== Staphylococcus aureus Putative lipoprotein (SAUSA300_0203) ==

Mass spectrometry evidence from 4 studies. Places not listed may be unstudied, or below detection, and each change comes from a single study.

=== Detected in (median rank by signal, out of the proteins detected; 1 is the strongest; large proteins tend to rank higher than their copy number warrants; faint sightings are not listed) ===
- cultured cells: no. 890 of 1400 (1 study)

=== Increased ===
- secreted proteins (TCA-precipitated culture supernatant) of Staphylococcus aureus USA300 LAC grown in TSB for 5 h | xdrA mutant vs wild type, mid-exponential phase (5 h) | 2.1-fold (n=3)
- secreted proteins from Staphylococcus aureus USA300 LAC cultures grown in TSB | 6 h vs 3 h of growth | 2.1-fold (n=4)
- Staphylococcus aureus JE2 (MRSA) cultures grown on agar | growth on bovine serum vs growth on BHI | 14-fold (n=5)
- Staphylococcus aureus JE2 (MRSA) cultures grown on agar | growth in milk vs growth on BHI | 34-fold (n=5)
- Staphylococcus aureus JE2 (MRSA) cultures grown on agar | growth in milk vs growth on bovine serum | 2.7-fold (n=5)